cinA (Putative competence-damage inducible protein), Bacillus subtilis [P46323]

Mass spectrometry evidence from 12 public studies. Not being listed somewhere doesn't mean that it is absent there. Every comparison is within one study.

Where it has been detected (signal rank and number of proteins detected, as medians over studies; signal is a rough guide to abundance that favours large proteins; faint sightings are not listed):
* spores and germinating cells | #250 of 1500 (1 study)
* pellicle biofilm | #580 of 2500 (1 study)
* spores | #510 of 1500 (2 studies)
* cultured cells | #610 of 1700 (8 studies, middle half 450 to 650)

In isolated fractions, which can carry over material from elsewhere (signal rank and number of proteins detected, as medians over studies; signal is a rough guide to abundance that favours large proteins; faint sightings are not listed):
* cultured cells, soluble fraction | #300 of 1700 (1 study)